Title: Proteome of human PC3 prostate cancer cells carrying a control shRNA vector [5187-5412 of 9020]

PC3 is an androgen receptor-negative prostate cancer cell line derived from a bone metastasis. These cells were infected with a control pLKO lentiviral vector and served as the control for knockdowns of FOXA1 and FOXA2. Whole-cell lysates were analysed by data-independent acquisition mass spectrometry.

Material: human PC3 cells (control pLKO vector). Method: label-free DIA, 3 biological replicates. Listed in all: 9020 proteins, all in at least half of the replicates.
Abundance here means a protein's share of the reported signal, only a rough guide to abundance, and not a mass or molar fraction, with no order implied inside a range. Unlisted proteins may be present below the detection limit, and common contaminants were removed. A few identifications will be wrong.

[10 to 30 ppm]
ABLIM1 (Actin-binding LIM protein 1); ACHE (Acetylcholinesterase); AGPAT5 (1-acyl-sn-glycerol-3-phosphate acyltransferase epsilon); ALG10/ALG10B (Dol-P-Glc:Glc(2)Man(9)GlcNAc(2)-PP-Dol alpha-1,2-glucosyltransferase); ALG6 (Dolichyl pyrophosphate Man9GlcNAc2 alpha-1,3-glucosyltransferase); AMACR (Alpha-methylacyl-CoA racemase); ANAPC10 (Anaphase-promoting complex subunit 10); AP5B1 (AP-5 complex subunit beta-1); ARHGEF28 (Rho guanine nucleotide exchange factor 28); ARSA (Arylsulfatase A); ARSB (Arylsulfatase B); B3GALNT1 (UDP-GalNAc:beta-1,3-N-acetylgalactosaminyltransferase 1); BBS2 (BBSome complex member BBS2); BOD1L1 (Biorientation of chromosomes in cell division protein 1-like 1); BRD7 (Bromodomain-containing protein 7); C1orf174 (UPF0688 protein C1orf174).
C1orf50 (Uncharacterized protein C1orf50); C2orf69 (Mitochondrial protein C2orf69); CACTIN (Splicing factor Cactin); CASP9 (Caspase-9); CCDC12 (Coiled-coil domain-containing protein 12); CCNB1 (G2/mitotic-specific cyclin-B1); CCNH (Cyclin-H); CENATAC (Centrosomal AT-AC splicing factor); CENPL (Centromere protein L); CHCHD6 (MICOS complex subunit MIC25); CNNM4 (Metal transporter CNNM4); COA5 (Cytochrome c oxidase assembly factor 5); COMMD2 (COMM domain-containing protein 2); COX18 (Cytochrome c oxidase assembly protein COX18, mitochondrial); CTSH (Pro-cathepsin H); CUEDC2 (CUE domain-containing protein 2).
DAP (Death-associated protein 1); DCAF4 (DDB1- and CUL4-associated factor 4); DMAP1 (DNA methyltransferase 1-associated protein 1); DOP1B (Protein DOP1B); DPH6 (Diphthine--ammonia ligase); DTNA (Dystrobrevin alpha); EEF1AKMT2 (EEF1A lysine methyltransferase 2); EHMT2 (Histone-lysine N-methyltransferase EHMT2); ERCC6 (DNA excision repair protein ERCC-6); ESRRA (Steroid hormone receptor ERR1); ETS1 (Protein C-ets-1); EXT1 (Exostosin-1); EXT2 (Exostosin-2); F8A1 (40-kDa huntingtin-associated protein); FAM117A (Protein FAM117A); FAM98C (Protein FAM98C).
FANCD2 (Fanconi anemia group D2 protein); FASTKD1 (FAST kinase domain-containing protein 1, mitochondrial); FBXO30 (F-box only protein 30); FBXO38 (F-box only protein 38); FBXO6 (F-box only protein 6); FGFBP1 (Fibroblast growth factor-binding protein 1); FPGT (Fucose-1-phosphate guanylyltransferase); FUCA2 (Plasma alpha-L-fucosidase); GALNT6 (Polypeptide N-acetylgalactosaminyltransferase 6); GBP2 (Guanylate-binding protein 2); GCAT (2-amino-3-ketobutyrate coenzyme A ligase, mitochondrial); GEMIN6 (Gem-associated protein 6); GGCX (Vitamin K-dependent gamma-carboxylase); GNA12 (Guanine nucleotide-binding protein subunit alpha-12); GOLIM4 (Golgi integral membrane protein 4); GPN2 (GPN-loop GTPase 2).
GPSM1 (G-protein-signaling modulator 1); GTF2H5 (General transcription factor IIH subunit 5); GUF1 (Translation factor GUF1, mitochondrial); GUSB (Beta-glucuronidase); HABP4 (Intracellular hyaluronan-binding protein 4); HDDC2 (5'-deoxynucleotidase HDDC2); HIVEP2 (Transcription factor HIVEP2); HOXB9 (Homeobox protein Hox-B9); HSCB (Iron-sulfur cluster co-chaperone protein HscB); IBTK (Inhibitor of Bruton tyrosine kinase); IFT140 (Intraflagellar transport protein 140 homolog); IFT56 (Intraflagellar transport protein 56); ILRUN (Protein ILRUN); INTS12 (Integrator complex subunit 12); IRAG2 (Inositol 1,4,5-triphosphate receptor associated 2); ISCA1 (Iron-sulfur cluster assembly 1 homolog, mitochondrial).
ITGB2 (Integrin beta-2); JUND (Transcription factor JunD); KAT6B (Histone acetyltransferase KAT6B); KAT7 (Histone acetyltransferase KAT7); KDM1B (Lysine-specific histone demethylase 2); KDM2B (Lysine-specific demethylase 2B); KIF16B (Kinesin-like protein KIF16B); KIFC1 (Kinesin-like protein KIFC1); LMF1 (Lipase maturation factor 1); LRCH2 (Leucine-rich repeat and calponin homology domain-containing protein 2); LRSAM1 (E3 ubiquitin-protein ligase LRSAM1); LYSMD2 (LysM and putative peptidoglycan-binding domain-containing protein 2); MADD (MAP kinase-activating death domain protein); MAN1A2 (Mannosyl-oligosaccharide 1,2-alpha-mannosidase IB); MAOA (Amine oxidase [flavin-containing] A); MARF1 (Meiosis regulator and mRNA stability factor 1).
MCEE (Methylmalonyl-CoA epimerase, mitochondrial); MED27 (Mediator of RNA polymerase II transcription subunit 27); METTL16 (RNA N(6)-adenosine-methyltransferase METTL16); METTL5 (rRNA N(6)-adenosine-methyltransferase METTL5); METTL9 (Protein-L-histidine N-pros-methyltransferase); MFAP3 (Microfibril-associated glycoprotein 3); MICU2 (Calcium uptake protein 2, mitochondrial); MLPH (Melanophilin); MLST8 (Target of rapamycin complex subunit LST8); MOCS3 (Adenylyltransferase and sulfurtransferase MOCS3); MPP1 (55 kDa erythrocyte membrane protein); MRPL20 (Large ribosomal subunit protein bL20m); MRPL42 (Large ribosomal subunit protein mL42); MSH3 (DNA mismatch repair protein Msh3); MSRA (Mitochondrial peptide methionine sulfoxide reductase); MTMR4 (Phosphatidylinositol-3,5-bisphosphate 3-phosphatase MTMR4).
MYO5C (Unconventional myosin-Vc); NCAPG2 (Condensin-2 complex subunit G2); NCS1 (Neuronal calcium sensor 1); NME6 (Nucleoside diphosphate kinase 6); NOL8 (Nucleolar protein 8); NOP53 (Ribosome biogenesis protein NOP53); NSMCE4A (Non-structural maintenance of chromosomes element 4 homolog A); NUDT8 (Mitochondrial coenzyme A diphosphatase NUDT8); P3H4 (Endoplasmic reticulum protein SC65); PALMD (Palmdelphin); PAN3 (PAN2-PAN3 deadenylation complex subunit PAN3); PCM1 (Pericentriolar material 1 protein); PCNT (Pericentrin); PDZD11 (PDZ domain-containing protein 11); PEX1 (Peroxisomal ATPase PEX1); PEX16 (Peroxisomal membrane protein PEX16).
PGGHG (Protein-glucosylgalactosylhydroxylysine glucosidase); PHC3 (Polyhomeotic-like protein 3); PHF10 (PHD finger protein 10); PHLDB1 (Pleckstrin homology-like domain family B member 1); PIEZO1 (Piezo-type mechanosensitive ion channel component 1); PIK3R2 (Phosphatidylinositol 3-kinase regulatory subunit beta); PIKFYVE (1-phosphatidylinositol 3-phosphate 5-kinase); PKP2 (Plakophilin-2); PLEKHA3 (Pleckstrin homology domain-containing family A member 3); PLEKHA8 (Pleckstrin homology domain-containing family A member 8); PLTP (Phospholipid transfer protein); PM20D2 (Xaa-Arg dipeptidase); POLR3G (DNA-directed RNA polymerase III subunit RPC7); PPARG (Peroxisome proliferator-activated receptor gamma); PPIP5K1 (Inositol hexakisphosphate and diphosphoinositol-pentakisphosphate kinase 1); PRADC1 (Protease-associated domain-containing protein 1).
PRKAA2 (5'-AMP-activated protein kinase catalytic subunit alpha-2); PRKD3 (Serine/threonine-protein kinase D3); PROS1 (Vitamin K-dependent protein S); PTER (N-acetyltaurine hydrolase); PUS7L (Pseudouridylate synthase PUS7L); R3HCC1 (R3H and coiled-coil domain-containing protein 1); RAB2B (Ras-related protein Rab-2B); RAPGEF2 (Rap guanine nucleotide exchange factor 2); RASSF7 (Ras association domain-containing protein 7); RECQL4 (ATP-dependent DNA helicase Q4); REEP6 (Receptor expression-enhancing protein 6); RINT1 (RAD50-interacting protein 1); RNF169 (E3 ubiquitin-protein ligase RNF169); ROMO1 (Reactive oxygen species modulator 1); RPP25L (Ribonuclease P protein subunit p25-like protein); RPUSD3 (Mitochondrial mRNA pseudouridine synthase RPUSD3).
RXRB (Retinoic acid receptor RXR-beta); S100A3 (Protein S100-A3); SAMD4A (Protein Smaug homolog 1); SCAF1 (Splicing factor, arginine/serine-rich 19); SELENOM (Selenoprotein M); SEZ6L2 (Seizure 6-like protein 2); SH3BP4 (SH3 domain-binding protein 4); SHFL (Shiftless antiviral inhibitor of ribosomal frameshifting protein); SHKBP1 (SH3KBP1-binding protein 1); SIPA1 (Signal-induced proliferation-associated protein 1); SLC25A17 (Peroxisomal membrane protein PMP34); SLC25A29 (Mitochondrial basic amino acids transporter); SLC35F6 (Solute carrier family 35 member F6); SLC7A6OS (Probable RNA polymerase II nuclear localization protein SLC7A6OS); SLMAP (Sarcolemmal membrane-associated protein); SLPI (Antileukoproteinase).
SMARCAL1 (SWI/SNF-related matrix-associated actin-dependent regulator of chromatin subfamily A-like protein 1); SNX11 (Sorting nexin-11); SOS1 (Son of sevenless homolog 1); SOWAHC (Ankyrin repeat domain-containing protein SOWAHC); SPAG7 (Sperm-associated antigen 7); SPINT1 (Kunitz-type protease inhibitor 1); SPTLC3 (Serine palmitoyltransferase 3); SUPT4H1 (Transcription elongation factor SPT4); SURF6 (Surfeit locus protein 6); SUZ12 (Polycomb protein SUZ12); SYNE2 (Nesprin-2); SYTL4 (Synaptotagmin-like protein 4); TAB2 (TGF-beta-activated kinase 1 and MAP3K7-binding protein 2); TAF10 (Transcription initiation factor TFIID subunit 10); TAF3 (Transcription initiation factor TFIID subunit 3); TBPL1 (TATA box-binding protein-like 1).
TFCP2 (Alpha-globin transcription factor CP2); THNSL1 (Threonine synthase-like 1); THOC7 (THO complex subunit 7); TM7SF3 (Transmembrane 7 superfamily member 3); TMEM131 (Transmembrane protein 131); TMEM65 (Transmembrane protein 65); TMF1 (TATA element modulatory factor); TNFAIP2 (Tumor necrosis factor alpha-induced protein 2); TPD52L1 (Tumor protein D53); TPK1 (Thiamine pyrophosphokinase 1); TRIM21 (E3 ubiquitin-protein ligase TRIM21); TRIM4 (E3 ubiquitin-protein ligase TRIM4); TRIOBP (TRIO and F-actin-binding protein); TRIT1 (tRNA dimethylallyltransferase); TRMT61B (tRNA (adenine(58)-N(1))-methyltransferase, mitochondrial); TRUB2 (Pseudouridylate synthase TRUB2, mitochondrial).
TSEN15 (tRNA-splicing endonuclease subunit Sen15); TTC13 (Tetratricopeptide repeat protein 13); UBE3B (Ubiquitin-protein ligase E3B); UBTD2 (Ubiquitin domain-containing protein 2); UPRT (Uracil phosphoribosyltransferase homolog); UQCC3 (Ubiquinol-cytochrome-c reductase complex assembly factor 3); VCPKMT (Protein N-lysine methyltransferase METTL21D); VPS13D (Intermembrane lipid transfer protein VPS13D); VTI1A (Vesicle transport through interaction with t-SNAREs homolog 1A); WRAP73 (WD repeat-containing protein WRAP73); XIAP (E3 ubiquitin-protein ligase XIAP); YIF1A (Protein YIF1A); ZDHHC20 (Palmitoyltransferase ZDHHC20); ZFYVE26 (Zinc finger FYVE domain-containing protein 26); ZGPAT (Zinc finger CCCH-type with G patch domain-containing protein); ZMYM2 (Zinc finger MYM-type protein 2).
ZNF503 (Zinc finger protein 503); ZNF800 (Zinc finger protein 800).